**PF3D7_0813100 (Uncharacterized protein) in Plasmodium falciparum [Q8IAW6]**

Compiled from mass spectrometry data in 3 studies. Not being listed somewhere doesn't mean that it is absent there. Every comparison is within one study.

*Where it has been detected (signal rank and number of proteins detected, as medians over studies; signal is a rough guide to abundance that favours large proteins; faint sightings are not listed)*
cultured cells	rank 2000 of 4100 (1 study)
stage V gametocytes	rank 1500 of 2300 (1 study)
cultured cells (Plasmodium falciparum with Homo sapiens)	rank 1700 of 2500 (1 study)
gametocytes	rank 2400 of 4300 (1 study)

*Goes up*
Plasmodium falciparum IGP2 gametocytes in cultured human red blood cells | DPL deletion vs wild type, day 9 | 1.7× (n=4)
Plasmodium falciparum IGP2 gametocytes in cultured human red blood cells | DPL deletion vs wild type, day 12 | 1.7× (n=4)